## Arabidopsis thaliana Probable alpha,alpha-trehalose-phosphate synthase [UDP-forming] 11 (TPS11)

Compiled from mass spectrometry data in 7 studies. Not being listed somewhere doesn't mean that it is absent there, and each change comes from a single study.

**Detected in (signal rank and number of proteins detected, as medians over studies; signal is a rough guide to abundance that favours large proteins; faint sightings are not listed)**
- mature pollen  rank 700 of 3700 (1 study)
- root  rank 1900 of 7300 (2 studies, 1100 to 2700)
- seed  rank 2300 of 7800 (1 study)

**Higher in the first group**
- Arabidopsis thaliana suspension cell cultures; phosphate vs phosphate-starved: 1.9× (n=4)
- Arabidopsis thaliana suspension cell cultures; phosphite vs phosphate-starved: 1.8× (n=4)
- seeds of Arabidopsis thaliana accession Cvi-0 vs seeds of Arabidopsis thaliana accession Col-0; Cvi-0 vs Col-0, imbibed seeds, polysomal fraction: 2.6× (n=3)
- Arabidopsis thaliana Col-0 plants; carbon starvation vs control with carbon: 1.5× (n=4)
- Arabidopsis thaliana plants; carbon starvation vs control with carbon, in atg5 knockout: 130× (n=4)
- Arabidopsis thaliana plants; carbon starvation vs control with carbon, in atg7 knockout: 14× (n=4)
- Arabidopsis thaliana plants; carbon starvation vs control with carbon, in atg8 nine-gene mutant: 7.7× (n=4)